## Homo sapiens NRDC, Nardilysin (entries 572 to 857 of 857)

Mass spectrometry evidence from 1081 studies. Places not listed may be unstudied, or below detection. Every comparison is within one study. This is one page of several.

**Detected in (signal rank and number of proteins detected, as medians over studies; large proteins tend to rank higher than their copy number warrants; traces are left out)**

• SK-N-SH cells (Homo sapiens with West Nile virus) [#2000 of 3200 (1 study)]
• cardiac fibroblasts [#2000 of 3200 (2 studies, 1700 to 2400)]
• bone marrow [#2200 of 3800 (2 studies, 1300 to 3200)]
• breast [#2800 of 5900 (1 study)]
• CD4+CCR6+ T cells [#2600 of 5000 (1 study)]
• teratoma [#2100 of 3400 (1 study)]
• iPSC-derived cardiac cells [#3000 of 6800 (1 study)]
• left ventricle [#2900 of 6100 (2 studies, 2400 to 3300)]
• HD-MB03 cells [#2400 of 4300 (2 studies, 2300 to 2500)]
• SK-N-BE(2)-C cells [#2500 of 4700 (1 study)]
• rectal cancer [#2300 of 4000 (1 study)]
• adipose-derived stem cells [#2000 of 3100 (1 study)]
• OV231 cells [#3100 of 7200 (1 study)]
• monocytes (Homo sapiens with Zika virus) [#2000 of 2800 (1 study)]
• Merkel cell carcinoma xenograft tumor (Homo sapiens with Mus musculus) [#3800 of 11000 (1 study)]
• tumor [#2900 of 6200 (1 study)]
• LS174T cells [#2600 of 4700 (2 studies, 2100 to 3000)]
• cardiac organoids [#2700 of 5200 (2 studies, 2200 to 3200)]
• liver spheroids [#2900 of 5900 (1 study)]
• Mast97 cells [#3500 of 8700 (1 study)]
• colon [#2600 of 4800 (3 studies, 1800 to 3800)]
• cardiac microtissue [#2200 of 3300 (1 study)]
• Burkitt lymphoma tumor [#2600 of 4900 (1 study)]
• skeletal muscle myotubes [#2200 of 3300 (1 study)]
• aortic smooth muscle cells [#2800 of 5300 (1 study)]
• BE(2)-C cells [#2800 of 5400 (2 studies, 2400 to 3300)]
• coronary artery endothelial cells [#2600 of 4800 (2 studies, 2200 to 3100)]
• liver [#2700 of 5000 (12 studies, middle half 2100 to 3300)]
• HCT-15 cells [#3000 of 5900 (2 studies, 2000 to 3900)]
• Huh7 xenograft tumor (Homo sapiens with Mus musculus) [#2600 of 4400 (1 study)]
• hepatocytes [#2500 of 4200 (2 studies, 1700 to 3400)]
• oral squamous cell carcinoma [#2600 of 4600 (1 study)]
• liver metastasis [#3300 of 7000 (1 study)]
• HMC3 cells [#3700 of 8200 (1 study)]
• prostate cancer organoids [#3400 of 7100 (1 study)]
• memory T cells [#3100 of 5500 (1 study)]
• germinal vesicle oocytes [#3200 of 6000 (1 study)]
• HepAD38 cells [#2800 of 4400 (1 study)]
• iPSC-derived midbrain dopaminergic neurons [#3400 of 6800 (2 studies, 2200 to 4700)]
• soleus muscle [#2900 of 4700 (2 studies, 2100 to 3600)]
• PEO1 cells [#3400 of 6300 (1 study)]
• 2-cell embryo [#3400 of 6100 (1 study)]
• colon goblet cells [#3500 of 6800 (1 study)]
• exocrine pancreas [#3300 of 5800 (2 studies, 3200 to 3400)]
• exocrine pancreas parenchyma [#3300 of 5900 (1 study)]
• RH36 cells [#2900 of 4300 (1 study)]
• transplanted colon organoids [#3000 of 4700 (1 study)]
• patient-derived glioblastoma cells [#2800 of 4100 (1 study)]
• adrenal gland [#3700 of 6900 (2 studies, 3300 to 4100)]
• tumor-associated macrophages [#3000 of 4700 (2 studies, 1800 to 4300)]
• myocardium [#3500 of 6000 (1 study)]
• naive T cells [#3300 of 5400 (1 study)]
• substantia nigra [#3300 of 5200 (1 study)]
• kidney tubulointerstitium [#3900 of 6800 (1 study)]
• kidney [#3500 of 5400 (2 studies, 2800 to 4200)]
• KCNR cells [#4400 of 8700 (1 study)]
• HK-2 cells [#3200 of 4600 (2 studies, 3200 to 3300)]
• hippocampus [#3500 of 5300 (1 study)]
• pancreas [#3800 of 6200 (3 studies, 2900 to 3900)]
• skin tumor [#3900 of 6500 (1 study)]
• SEM cells [#4400 of 8100 (1 study)]
• pancreatic stroma [#3600 of 5300 (1 study)]
• iPSC-derived midbrain progenitor cells [#4000 of 6700 (1 study)]
• hippocampal graft (Homo sapiens with Mus musculus) [#4400 of 7600 (1 study)]
• induced hepatocytes [#3900 of 5900 (1 study)]
• intestinal organoid monolayers (Homo sapiens with microbial community) [#4100 of 6300 (1 study)]
• kidney cortex [#4100 of 6200 (1 study)]
• jejunal mucosa [#4400 of 6400 (1 study)]
• MAST109 cells [#5100 of 8700 (1 study)]
• N/TERT-1 keratinocytes [#4600 of 6900 (1 study)]

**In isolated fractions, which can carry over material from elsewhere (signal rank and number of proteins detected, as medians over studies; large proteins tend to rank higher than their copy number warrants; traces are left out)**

• fibroblasts, cytosol [#190 of 6100 (1 study)]
• HNSCC cell lines, culture medium [#140 of 3000 (1 study)]
• fibroblasts, cytosol (Homo sapiens with Murine respirovirus) [#200 of 5900 (1 study)]
• MDA-MB-231 cells, sheddome supernatant [#140 of 2100 (1 study)]
• MDA-MB-468 cells, culture medium [#180 of 2400 (1 study)]
• MCF-7 cells, extracellular vesicles [#200 of 2000 (1 study)]
• H1703 cells, culture medium [#200 of 1100 (1 study)]
• K562 cells, NP-40-soluble fraction [#460 of 5400 (1 study)]
• lung cancer cell lines, culture medium [#470 of 4100 (1 study)]
• K562 cells, lysosomal insoluble fraction [#450 of 3600 (1 study)]
• MDA-MB-231 cells, culture medium [#400 of 2700 (1 study)]
• SW1573 cells, culture medium [#240 of 970 (1 study)]
• HEK293 cells, cytosol [#490 of 3500 (1 study)]
• LS1034 cells, culture medium [#660 of 5700 (1 study)]
• H1975 cells, culture medium [#310 of 1200 (1 study)]
• SUIT-2 cells, culture medium [#400 of 1900 (1 study)]
• glioblastoma cells, culture medium [#470 of 2300 (1 study)]
• HEK293 cells, culture medium [#350 of 1300 (1 study)]
• cancer-associated fibroblasts, culture medium [#640 of 4100 (1 study)]
• Huh7 cells, cytoplasm [#770 of 5700 (1 study)]
• colorectal cancer cell lines, culture medium [#660 of 4100 (1 study)]
• pancreatic cancer cell lines, culture medium [#580 of 2900 (2 studies, 520 to 640)]
• MIA PaCa-2 cells, soluble fraction [#510 of 2000 (1 study)]
• HPDE cells, culture medium [#520 of 2000 (1 study)]
• HCT116 cells, culture medium [#610 of 2400 (1 study)]
• PANC-1 cells, culture medium [#670 of 2800 (1 study)]
• U937 cells, culture medium [#590 of 2100 (1 study)]
• MEG-01 cells, secretome [#630 of 2300 (1 study)]
• HEK293F cells, cytoplasm [#980 of 5700 (1 study)]
• Jurkat cells, extracellular vesicles [#900 of 4600 (1 study)]
• T47D cells, mitochondria [#610 of 2100 (1 study)]
• 3D bone model, culture medium [#640 of 2300 (1 study)]
• HUVEC, culture medium [#790 of 3100 (1 study)]
• HEK293T cells, microsomes [#1100 of 6400 (1 study)]
• HEK293 cells, soluble fraction [#940 of 4300 (1 study)]
• HCT116 cells, cytoplasm [#760 of 2700 (1 study)]
• IMR-90 cells, soluble fraction [#1300 of 7100 (1 study)]
• pancreatic cancer cell lines, cell surface [#940 of 3600 (1 study)]
• BEAS-2B cells, cytoplasm [#1000 of 3800 (1 study)]
• rhabdomyosarcoma cells, membranes [#1100 of 4500 (1 study)]
• LNCaP cells, extracellular vesicles [#1100 of 3800 (1 study)]
• MDA-MB-231 cells, cytosol [#1200 of 4200 (1 study)]
• BLaER1 cells, chromatin [#1400 of 4800 (1 study)]
• SW480 cells, culture medium [#1500 of 5100 (1 study)]
• engineered vascular tissue, soluble extract [#2200 of 8100 (1 study)]

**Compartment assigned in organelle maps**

• cytosol (UniProt gives mitochondrion and cell projection) [U2OS cells, NCI-H1975 cells, Flp-In 293 cells, HEK293 cells, SGBS adipocytes, SGBS preadipocytes, THP-1 cells, iNeurons, iPSC-CMs, A549 cells]

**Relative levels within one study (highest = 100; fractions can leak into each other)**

• liver sinusoidal endothelial cells 100, hepatic stellate cells 64, Kupffer cells 14, hepatocytes 11
• foreskin fibroblasts 100, embryonic stem cells 81, embryoid bodies 55
• Caki-1 cells 100, ACHN cells 73, A-498 cells 63, ECRF24 cells 38, down to Caki-2 cells 31
• SET-2 cells 100, UT-7 cells 93, U-937 cells 85, HEL92.1.7 cells 79, down to HL-60 cells 30
• COR-L24 cells 100, KYSE-270 cells 86, SU.86.86 cells 52, TT cells 43
• HLF cells 100, HLE cells 68, HuH-1 cells 63, PH5CH hepatocytes 58, down to HepG2 cells 30
• NCI-H2030 cells 100, A431 cells 89, BLM cells 78, LPS141 cells 77, down to SK-MEL-2 cells 47
• Panc 10.05 cells 100, MIA PaCa-2 cells 79, PANC-1 cells 68, HPAC cells 58, down to SW1990 cells 34
• HEK293 cells 100, GAMG cells 81, A549 cells 74, K562 cells 70, down to LNCaP cells 11
• HLF cells 100, PH5CH-LTm cells 71, HLE cells 69, HuH-1 cells 64, down to HepG2 cells 30
• ES-2 cells 100, SK-OV-3 cells 85, JHOC-5 cells 85, A2780 cells 74, down to NIH:OVCAR-3 cells 44
• fractions of neural stem cells: cytosol 100, whole 89, nucleus 23
• fractions of HEK293T cells: whole 100, microsomes 63, REEP5-positive ER membrane vesicles 48
• fractions of MDA-MB-231 cells: large extracellular vesicles 100, motile vesicles 24, blebbisomes 22, small extracellular vesicles 13

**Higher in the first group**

• PeS-9 (4 µM, 48 h) vs DMSO vehicle, in human 22Rv1 prostate cancer cells: quantified only in PeS-9 48 h (n=3)
• HSL siRNA knockdown vs control GFP siRNA, in conditioned medium of human adipocytes differentiated in culture from adipose-derived stem cells: 1.7x (n=8)
• adrenocortical tumour vs normal adrenal tissue, in adrenal gland tissue from children: 1.5x (n=32)
• EBV infection (2 days) vs uninfected, in primary B cells isolated from human peripheral blood and cultured: 1.8x (n=3)
• EBV infection (4 days) vs uninfected, in primary B cells isolated from human peripheral blood and cultured: 2.5x (n=3)
• EBV infection (7 days) vs uninfected, in primary B cells isolated from human peripheral blood and cultured: 2.3x (n=3)
• EBV infection (14 days) vs uninfected, in primary B cells isolated from human peripheral blood and cultured: 2.2x (n=3)
• EBV infection (28 days) vs uninfected, in primary B cells isolated from human peripheral blood and cultured: 2.4x (n=3)
• triple-negative breast tumor vs matched adjacent non-tumor tissue, in surgically resected breast tissue from patients with triple-negative breast cancer: 2.4x (n=9)
• BT-549 triple-negative breast cancer cells vs non-tumorigenic MCF-10A cells, in human BT-549 breast cancer cells vs human MCF-10A breast epithelial cells: 1.7x (n=9)
• SARS-CoV-2 infection (24 h) vs mock, in human Calu-3 cells: 1.7x (n=3)
• 48 h after BCR stimulation vs before stimulation, in primary chronic lymphocytic leukemia B cells from peripheral blood of patients, cultured ex vivo: 2.4x (n=6)
• 96 h after BCR stimulation vs before stimulation, in primary chronic lymphocytic leukemia B cells from peripheral blood of patients, cultured ex vivo: 3.4x (n=6)
• invasive carcinoma vs FOXJ1-negative epithelium, in laser-microdissected epithelial cells from human fallopian tube lesions and high-grade serous carcinoma: 1.5x (n=6)
• 5 µM FRB44 vs untreated, in patient-derived GNS166 glioma stem cells cultured as adherent neural stem cell cultures: 1.5x (n=4)
• 5 µM FRB56 vs untreated, in patient-derived GNS166 glioma stem cells cultured as adherent neural stem cell cultures: 1.5x (n=4)
• MG132 vs DMSO in cysteine-free medium, in human HEK293T cells: 1.5x (n=4)
• chronic BRAF-inhibitor resistant vs parental, both DMSO-treated, in human K029A melanoma cells: 1.3x (n=3)
• ATP6V1E1 knockdown vs non-targeting control, in lysosomes isolated by Lyso-IP from human K562 CRISPRi cells (total lysosomal extract): 2.2x (n=3)
• aortic valve stenosis vs mitral valve regurgitation, in left ventricular myocardial tissue of human adults: 2.3x (n=17)
• hepatocellular carcinoma tumor vs adjacent non-tumor tissue, in liver tissue from patients with hepatocellular carcinoma: 2x (n=124)
• hepatocellular carcinoma tumor vs matched adjacent non-tumor tissue, in liver tissue of hepatocellular carcinoma patients: 1.8x (n=8)
• lymphocyte-rich hepatocellular carcinoma vs adjacent normal tissue, in formalin-fixed paraffin-embedded liver tissue from patients with hepatocellular carcinoma: 2.9x (n=13)
• apalutamide-resistant vs parental, in human LNCaP prostate cancer cells grown as 3D organoids in matrix: quantified only in Apalutamide-resistant 3D (n=4)
• lung tumor vs normal tumor-adjacent tissue, in lung tissue of non-small cell lung cancer patients: 1.6x (n=25)
• M1 macrophages vs monocytes, in monocyte-derived myeloid cells from healthy human blood donors vs monocytes from healthy human blood donors: 2.2x (n=3)
• M2 macrophages vs monocytes, in monocyte-derived myeloid cells from healthy human blood donors vs monocytes from healthy human blood donors: 2.3x (n=3)
• TGF-β1 (10 days) vs untreated, in human MCF10A cells: 1.4x (n=2)
• long-term estrogen-deprived (LTED) vs parental, both serum-starved and unstimulated, in human MCF7 breast cancer cells: 1.7x (n=3)
• long-term estrogen-deprived (LTED) cells in their own estrogen-free medium vs parental cells in normal medium, in human MCF7 breast cancer cells: 1.6x (n=3)
• long-term estrogen deprivation vs parental regular medium, in human MCF7 breast cancer cells: 1.5x (n=3)
• neutrophils from G-CSF-treated donors vs healthy donors, in cytosol of neutrophils from human blood: 7.4x (n=3)
• 48 h after enzymatic dissociation vs undissociated monolayer, in human induced pluripotent stem cell-derived retinal pigment epithelium monolayers: 1.7x (n=3)
• palbociclib alone (enlarged) vs palbociclib plus Torin1 for 6 days, in human RPE1 cells arrested in G1 with palbociclib: 1.4x (n=3)
• TNF plus cycloheximide (24 h) vs before treatment, in culture supernatant of human THP-1 cells: 1.9x (n=4)
• 1 nM R1881 for 28 h vs DMSO, in human VCaP prostate cancer cells after 2 days in hormone-deprived medium: 1.5x (n=3)

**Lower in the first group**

• dBET6-resistant vs parental, in human A1847 ovarian cancer cells: 1.6x (n=4)
• thalidomide-degrader-resistant vs parental, in human A1847 ovarian cancer cells: 1.5x (n=4)
• doxycycline-induced EWSR1-FLI1 knockdown vs untreated, in human A673 Ewing sarcoma cells with doxycycline-inducible EWSR1-FLI1 shRNA: 1.5x (n=3)
• day 25 vs day 0 of differentiation, in human cerebral organoids derived from stem cells: 1.3x (n=4)
• day 43 vs day 0 of differentiation, in human cerebral organoids derived from stem cells: 1.3x (n=4)
• day 70 vs day 0 of differentiation, in human cerebral organoids derived from stem cells: 1.5x (n=4)
• day 120 vs day 0 of differentiation, in human cerebral organoids derived from stem cells: 1.8x (n=4)
• cortical organoids (IDMA medium) vs undifferentiated iPSCs, in 10-week cortical organoids differentiated from human induced pluripotent stem cells vs human induced pluripotent stem cells (UCLiOO017-A-1 line): 4.2x (n=3)
• cortical organoids (BrainPhys medium) vs undifferentiated iPSCs, in 10-week cortical organoids differentiated from human induced pluripotent stem cells vs human induced pluripotent stem cells (UCLiOO017-A-1 line): 3.5x (n=3)
• STM METTL3 inhibitor vs DMSO, in cultured human cells: 1.4x (n=4)
• 60 days of differentiation vs undifferentiated stem cells, in human neocortex-derived neuroepithelial stem cell cultures: 1.8x (n=3)
• 90 days of differentiation vs undifferentiated stem cells, in human neocortex-derived neuroepithelial stem cell cultures: 1.8x (n=3)
• 120 days of differentiation vs undifferentiated stem cells, in human neocortex-derived neuroepithelial stem cell cultures: 2.2x (n=2)
• embryoid bodies vs iPSCs, in embryoid bodies differentiated from human hi12 iPSCs vs human hi12 induced pluripotent stem cells: 1.3x (n=3)
• embryoid body differentiation vs undifferentiated stem cells, in embryoid bodies differentiated from human H9 embryonic stem cells vs human H9 embryonic stem cells: 1.5x (n=3)
• embryoid body differentiation vs undifferentiated stem cells, in embryoid bodies differentiated from human HS980 embryonic stem cells vs human HS980 embryonic stem cells: 1.4x (n=3)
• MRPS27 knockout vs wild type, in human HEK293 cells: 3.6x (n=4)
• MRPS31 knockout vs wild type, in human HEK293 cells: 1.9x (n=4)
• hypoxia (1% O2, 1 week) vs normoxia (21% O2), in human HEK293 wild-type cells: 2.1x (n=3)
• chronic heat stress 39 °C for 1 day vs 37 °C, Hsp90α knockout, in human HEK293T cells: 1.7x (n=3)
• chronic heat stress 39 °C for 1 day vs 37 °C, Hsp90β knockout, in human HEK293T cells: 1.8x (n=3)
• DMAC1 knockout vs wild type, in human HEK293T cells: 1.5x (n=3)
• 15 µM BI8626 (24 h) vs DMSO vehicle, in human HEK293T cells: 1.6x (n=4)
• day 12 of hepatogenic differentiation vs day 0 undifferentiated, in human induced pluripotent stem cells undergoing hepatogenic differentiation: 2.1x (n=4)
• day 12 of HC3X differentiation vs day 0 undifferentiated, in human induced pluripotent stem cells undergoing hepatogenic differentiation: 1.7x (n=4)
• day 20 of HC3X differentiation vs day 0 undifferentiated, in human induced pluripotent stem cells undergoing hepatogenic differentiation: 2.1x (n=4)
• MG132 (from 2 h after infection) vs no MG132, in vaccinia virus infection at 12 h, in human HFFF-TERT fibroblasts: 1.3x (n=3)
• narciclasine (24 h) vs DMSO, in human HMC3 microglial cells: 1.7x (n=3)
• Torin2 (24 h) vs DMSO, in human HMC3 microglial cells: 1.8x (n=3)
• day 7 vs day 0 of differentiation, in human imBMEP-A immortalized bone marrow erythroid progenitor cells: 4.2x (n=8)
• hydrogen peroxide (2 h, lysed 24 h later) vs untreated, in proliferative early-passage human IMR90 lung fibroblasts: 1.5x (n=3)
• induced hepatocytes vs iPSCs, both control, in induced hepatocytes differentiated from human iPSCs in culture vs human induced pluripotent stem cells: 1.8x (n=5)
• Ngn2-induced neurons (18 days) vs hiPSCs, in human hiPSC-derived Ngn2-induced neurons vs human hiPSCs: 1.9x (n=2)
• day 4 vs day 0 of neuronal differentiation, in H9 human embryonic stem cells differentiating into induced neurons by NGN2 induction: 1.5x (n=2)
• day 6 vs day 0 of neuronal differentiation, in H9 human embryonic stem cells differentiating into induced neurons by NGN2 induction: 1.7x (n=2)
• day 8 vs day 0 of neuronal differentiation, in H9 human embryonic stem cells differentiating into induced neurons by NGN2 induction: 1.5x (n=2)
• day 10 vs day 0 of neuronal differentiation, in H9 human embryonic stem cells differentiating into induced neurons by NGN2 induction: 1.4x (n=2)
• day 12 vs day 0 of neuronal differentiation, in H9 human embryonic stem cells differentiating into induced neurons by NGN2 induction: 1.6x (n=2)
• 9 days of differentiation vs undifferentiated iPSCs, in human iPSC-derived NGN2-induced glial-free excitatory neurons (igNeurons) differentiated from iPSCs: 1.8x (n=3)
• day 40 neurons vs undifferentiated iPSCs, in human iPSC-derived NGN2-induced glial-free excitatory neurons (igNeurons) differentiated from iPSCs: 2.2x (n=3)
• day 7 of neuronal induction vs undifferentiated iPSCs, in human iPSC-derived cells carrying doxycycline-inducible NGN2, cultured feeder-free: 1.9x (n=3)
• day 14 of neuronal induction vs undifferentiated iPSCs, in human iPSC-derived cells carrying doxycycline-inducible NGN2, cultured feeder-free: 2.5x (n=3)
• day 60 vs day 5 of maturation, wild type, in human iPSC-derived cardiomyocytes: 2.6x (n=3)
• day 60 vs day 5 of maturation, cTnC D65A mutant, in human iPSC-derived cardiomyocytes: 1.8x (n=3)
• day 17 of differentiation vs day 0, in human induced pluripotent stem cells differentiated into keratinocytes in culture: 1.8x (n=5)
• day 3 of neuronal differentiation vs undifferentiated iPSCs, in human KOLF2.1J iPSCs differentiated into neurons in culture: 1.7x (n=5)
• day 7 of neuronal differentiation vs undifferentiated iPSCs, in human KOLF2.1J iPSCs differentiated into neurons in culture: 2.1x (n=5)
• day 10 of neuronal differentiation vs undifferentiated iPSCs, in human KOLF2.1J iPSCs differentiated into neurons in culture: 2x (n=5)
• day 14 of neuronal differentiation vs undifferentiated iPSCs, in human KOLF2.1J iPSCs differentiated into neurons in culture: 2x (n=5); this study has 2 more such comparisons
• day 5 vs day 0 of doxycycline-induced NGN3 differentiation, in human NGN3-inducible iPSC-derived neurons (NGN3m line) differentiated in culture: 2.5x (n=3)
• day 5 vs day 3 of doxycycline-induced NGN3 differentiation, in human NGN3-inducible iPSC-derived neurons (NGN3m line) differentiated in culture: 2.1x (n=3)
• apical-out suspension culture vs Matrigel culture, both in differentiation medium for 6 days, in human jejunal enteroids derived from adult stem cells: 2.7x (n=4)
• PMA vs untreated, in SNORD127-inactivated cells, in human K562 cells with SNORD127 gene inactivated: 1.7x (n=3)
• PMA vs untreated, in SNORD98-inactivated cells, in human K562 cells with SNORD98 gene inactivated: 1.8x (n=4)
• PMA vs untreated, in SNORD91A-inactivated cells, in human K562 cells with SNORD91A gene inactivated: 1.6x (n=4)
• imatinib-resistant ImR vs parental K562, both drug-free, in human K562 chronic myeloid leukemia cells and their imatinib-resistant derivative ImR: 1.8x (n=4)
• compound T (48 h) vs DMSO, in human LNCaP cells: 1.7x (n=3)
• palbociclib (7 days) vs DMSO, in serum-free culture medium of human MDA-MB-231 breast cancer cells: 1.3x (n=3)
• ALKAL2 with lorlatinib vs ALKAL2 alone, 24 h, in human NB1 neuroblastoma cells: 1.4x (n=2)
• compound T (48 h) vs DMSO, in human NCI-H660 cells: 1.6x (n=3)
• 500 nM brequinar (7 days) vs DMSO, in human PaTu-8902 pancreatic cancer cells: 1.5x (n=3)
• 5 uM brequinar (7 days) vs DMSO, in human PaTu-8902 pancreatic cancer cells: 1.4x (n=3)
• compound T (48 h) vs DMSO, in human PC3 cells: 1.7x (n=3)
• day 3 vs day 0 of neuronal induction, 2D culture, in human ReNcell neural stem cells differentiated into neurons: 1.6x (n=2)
• day 8 vs day 0 of neuronal induction, 2D culture, in human ReNcell neural stem cells differentiated into neurons: 1.9x (n=2)
• day 18 vs day 0 of neuronal induction, 2D culture, in human ReNcell neural stem cells differentiated into neurons: 1.8x (n=2)
• day 3 vs day 0 of neuronal induction, 3D culture, in human ReNcell neural stem cells differentiated into neurons: 1.4x (n=2)
• day 18 vs day 0 of neuronal induction, 3D culture, in human ReNcell neural stem cells differentiated into neurons: 1.4x (n=2)
• 10 µM TBBPA vs DMSO (8 days), in in vitro differentiated human SGBS adipocytes: 2.8x (n=4)
• 10 µM TCBPA vs DMSO (8 days), in in vitro differentiated human SGBS adipocytes: 1.9x (n=4)
• retinoic acid (7 days) vs vehicle, in human SH-SY5Y neuroblastoma cells: 1.6x (n=3)
• retinoic acid in 10% FBS for 6 days vs undifferentiated, in human SH-SY5Y neuroblastoma cells: 2.3x (n=3)
• retinoic acid then retinoic acid plus TPA in 10% FBS for 6 days vs undifferentiated, in human SH-SY5Y neuroblastoma cells: 2x (n=3)
• retinoic acid in 3% FBS for 6 days vs undifferentiated, in human SH-SY5Y neuroblastoma cells: 1.6x (n=3)
• retinoic acid then retinoic acid plus TPA in 3% FBS for 6 days vs undifferentiated, in human SH-SY5Y neuroblastoma cells: 1.6x (n=3)
• differentiation for 10 days vs undifferentiated, wild type, in human SH-SY5Y neuroblastoma cells: 1.7x (n=3)
• FB23-2 (8 µM, 24 h) vs DMSO, in patient-derived SU-DIPGXIII diffuse midline glioma cells: 2.7x (n=3)
• acidic pH 6.4 vs pH 7.4, both in hypoxia, in human SW1222 colorectal cancer cells: 1.5x (n=3)
• oxaliplatin vs untreated, both with OGT knockdown, in human SW620 colorectal cancer cells: quantified only in siOGT (n=3)
• SW620 vs SW480 cells, in human SW620 colorectal adenocarcinoma cells vs human SW480 colorectal adenocarcinoma cells: 1.5x (n=3)
• PMA-differentiated M0 macrophages vs undifferentiated THP-1 monocytes, in PMA-differentiated human THP-1 macrophages vs human THP-1 cells: 1.7x (n=3)

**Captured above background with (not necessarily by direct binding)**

• V5-CT45 pull-down vs V5 alone, in anti-V5 pull-downs from human COV318 ovarian cancer cells: quantified only in COV318 V5-CT45 (n=3)
• 45S rRNA FISH+ labeling vs control, in streptavidin pull-downs of biotinylated proteins from fixed human cultured cells: 2.7x (n=3)
• eGFP-FAN1 pull-down vs parental cells without GFP-FAN1, in GFP-Trap pull-downs from nuclear-enriched extracts of human HEK293 Flp-In T-REx cells: quantified only in eGFP-FAN1 bait (n=4)
• FLAG-USP19 pull-down vs FLAG-MXRA8 pull-down, in anti-FLAG pull-downs from human HEK293T cells: 2.5x (n=4)
• V5-CT45 pull-down vs V5 alone, in anti-V5 pull-downs from human OVCAR5 ovarian cancer cells: quantified only in OVCAR5 V5-CT45 (n=3)
• APEX2-CCNF biotinylation with biotin-phenol vs without biotin-phenol, in streptavidin pull-downs from human SH-SY5Y cells stably expressing myc-APEX2-CCNF: 8.1x (n=3)

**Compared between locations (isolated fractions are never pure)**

• embryonal carcinoma cells vs foreskin fibroblasts, in Homo sapiens: 2.8x higher (n=3)
• nucleus vs cytosol, resting cells, in Homo sapiens CD4+ T cells: 5.6x lower (n=3)
• membrane/organelle fraction vs cytosol, resting cells, in Homo sapiens CD4+ T cells: 3.3x lower (n=3)
• nucleus vs cytoplasm in mock-infected cells, in Homo sapiens cultured cells: 19x lower (n=4)
• exomeres vs extracellular vesicle pellet, 2D culture, in conditioned medium of human DiFi colorectal cancer cells: quantified only in Exomere 2D (n=3)
• supermeres vs extracellular vesicle pellet, 2D culture, in conditioned medium of human DiFi colorectal cancer cells: quantified only in Supermere 2D (n=3)
• exomeres vs extracellular vesicle pellet, 3D culture, in conditioned medium of human DiFi colorectal cancer cells: 16x higher (n=3)
• supermeres vs extracellular vesicle pellet, 3D culture, in conditioned medium of human DiFi colorectal cancer cells: 6.3x higher (n=3)
• HCT116 vs HCT15 cells, both with BSA vehicle, in Homo sapiens: 2.4x higher (n=6)
• nuclear fraction vs cytoplasmic fraction, in Homo sapiens HEK293F cells: 6.6x lower (n=4)
• microsomes vs cell lysate, in human HEK293T cells expressing cleavable epitope-tagged REEP5: 1.6x lower (n=3)
• hepatic stellate cells vs hepatocytes, in Homo sapiens: 4.3x higher (n=3)
• HepG2 cells vs PH5CH hepatocytes, in Homo sapiens: 1.9x lower (n=3)
• HT-29 cells vs iPSCs, in Homo sapiens: 1.4x lower (n=3)
• neurites vs somata, wild-type ZNF804A, in Homo sapiens iPSC-derived cortical neurons: 1.7x higher (n=5)
• liver sinusoidal endothelial cells vs hepatocytes, in Homo sapiens: 5.6x higher (n=3)
• MoVes vs small EVs, in extracellular vesicles from human MDA-MB-231 breast cancer cells: 2x higher (n=3)
• nucleus vs whole cell input, in human neural stem cells: 3.3x lower (n=4)
• nucleus vs cytosol, in human neural stem cells: 4x lower (n=4)
• islets vs exocrine tissue, non-pregnant, in Homo sapiens: 1.6x higher (n=6)
• PC3 vs 22RV1 cells, both vehicle controls in full medium, in Homo sapiens: 3.2x higher (n=2)
• RKO cells vs iPSCs, in Homo sapiens: 1.6x lower (n=3)

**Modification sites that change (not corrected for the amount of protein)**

• S86 phosphorylation (O43847): cardiac progenitor cell EVs (30 min) vs PBS, in human HMEC-1 microvascular endothelial cells: 1.8x lower (n=3)
• S86 phosphorylation (O43847): USP7 inhibitor (2 h) vs untreated, in human retinal pigment epithelial cells: 1.4x higher (n=3)
• S86 phosphorylation (O43847): USP7 inhibitor (4 h) vs untreated, in human retinal pigment epithelial cells: 1.5x higher (n=2)
• S86 phosphorylation (O43847): 2 µM rosiglitazone vs solvent control, in differentiated human SGBS adipocytes at day 12: 2.1x higher (n=4)
• S94 phosphorylation (O43847): hypoxia and glucose deprivation vs normoxia and glucose-replete, in human 5637 bladder cancer cells: 2.3x lower (n=3)
• S94 phosphorylation (O43847): SARS-CoV-2 infection (24 h) vs mock, in human A549-ACE2 cells: 2.2x higher (n=3)
• S94 phosphorylation (O43847): 10% serum (10 min) vs untreated, in human HaCaT cells: 1.6x higher (n=4)
• S94 phosphorylation (O43847): calcium ionophore-derived EVs (30 min) vs PBS, in human HMEC-1 microvascular endothelial cells: 1.5x higher (n=3)
• S94 phosphorylation (O43847): activation for 18 h vs unstimulated, in human Jurkat T cells: 2x higher (n=3)
• S94 phosphorylation (O43847): 2 µM rosiglitazone vs solvent control, in differentiated human SGBS adipocytes at day 12: 5.9x higher (n=4)
• S94 phosphorylation (O43847): LB-100 (4 µM, 12 h) vs untreated, in human SW-480 colorectal adenocarcinoma cells: 2.6x higher (n=4)